# Proteins crosslinked to an FMR1 5'UTR RNA with expanded CGG repeats versus a GC-rich control RNA in human HEK293T cells

Expanded CGG repeats (55–200) in the 5' untranslated region of FMR1 cause fragile X-associated tremor/ataxia syndrome. One proposed disease mechanism is repeat-associated non-AUG (RAN) translation, which produces FMRpolyG, a toxic polyglycine-containing protein. Here, tagged RNA baits were expressed in HEK293T cells, RNA–protein contacts were fixed with formaldehyde, and the baits were captured on streptavidin beads. The bait carried the FMR1 5'UTR with a premutation-length CGG expansion, and the control was a GC-rich RNA designed to mimic its GC content.

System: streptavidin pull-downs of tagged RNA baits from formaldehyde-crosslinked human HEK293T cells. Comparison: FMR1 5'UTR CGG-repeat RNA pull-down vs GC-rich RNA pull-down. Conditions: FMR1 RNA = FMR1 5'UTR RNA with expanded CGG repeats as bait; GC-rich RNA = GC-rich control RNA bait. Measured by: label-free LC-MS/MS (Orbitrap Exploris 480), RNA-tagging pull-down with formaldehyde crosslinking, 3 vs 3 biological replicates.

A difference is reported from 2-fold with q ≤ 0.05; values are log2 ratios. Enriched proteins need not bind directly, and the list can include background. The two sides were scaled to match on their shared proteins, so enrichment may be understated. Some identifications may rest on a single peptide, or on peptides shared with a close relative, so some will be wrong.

Of 132 proteins tested, 2 were enriched.

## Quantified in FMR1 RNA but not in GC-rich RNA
NOP58 (Nucleolar protein 58): 3/3 replicates; DDX3X (ATP-dependent RNA helicase DDX3X): 3/3 replicates.

DDX3X is a DEAD-box helicase that helps ribosomes scan structured, GC-rich 5' leaders, so its capture on the CGG-repeat bait fits a role in translation initiation on this RNA. NOP58 is a core protein of box C/D small nucleolar ribonucleoproteins. Both were detected with the CGG-repeat bait but not with the control. Because slightly more proteins were detected overall with the CGG-repeat bait, some of this difference may reflect detection depth rather than strict specificity. The three replicates per bait are technical repeats, not independent biological samples.